# LOC100384351, Coatomer subunit alpha, Zea mays

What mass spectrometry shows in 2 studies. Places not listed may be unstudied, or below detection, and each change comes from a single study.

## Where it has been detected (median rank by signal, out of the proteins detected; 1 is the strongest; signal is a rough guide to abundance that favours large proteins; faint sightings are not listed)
• root  no. 450 of 1000 (2 studies, 320 to 580)
• leaf  no. 560 of 1500 (1 study)

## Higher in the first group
• PEG osmotic stress vs control in sensitive line — leaves of popcorn maize seedlings of the osmotic-sensitive inbred line 1877-3 — 1.9x (n=3)